Title: Leaf proteome of the Arabidopsis thaliana at2g04360 (pfsc1-1) mutant compared with wild-type Col-0

Leaves of an Arabidopsis thaliana line mutated in At2g04360 (allele pfsc1-1) were compared with wild-type Col-0 by label-free proteomics. The allele comes from a screen for mutations that rescue plants lacking PGR5, a protein thought to drive cyclic electron flow around photosystem I. Loss of PGR5 makes photosystem I prone to damage and is lethal under fluctuating light. The study proposes that PGR5 also safeguards the cytochrome b6f complex from damage. The cytochrome b6f complex carries electrons from plastoquinol to plastocyanin and sets the pace of linear electron flow.

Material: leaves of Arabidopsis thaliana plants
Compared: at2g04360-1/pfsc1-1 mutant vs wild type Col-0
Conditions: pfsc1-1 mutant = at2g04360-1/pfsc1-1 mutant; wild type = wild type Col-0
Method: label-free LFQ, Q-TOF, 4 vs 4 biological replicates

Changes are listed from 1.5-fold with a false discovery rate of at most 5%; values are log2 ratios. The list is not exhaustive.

Of 1672 proteins compared, none was higher and 3 lower in “pfsc1-1 mutant” than in “wild type”.

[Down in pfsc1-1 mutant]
petA, Cytochrome f — -1.6, 4/4 agree
petC, Cytochrome b6-f complex iron-sulfur subunit, chloroplastic — -1.6, 4/4 agree
petB, Cytochrome b6 — -1.6, 4/4 agree

The three proteins that fell are core subunits of the cytochrome b6f complex: cytochrome f, cytochrome b6 and the Rieske iron-sulfur protein. All three fall by about threefold together, which points to less assembled complex rather than loss of a single subunit. Plastid proteins as a whole stay essentially unchanged.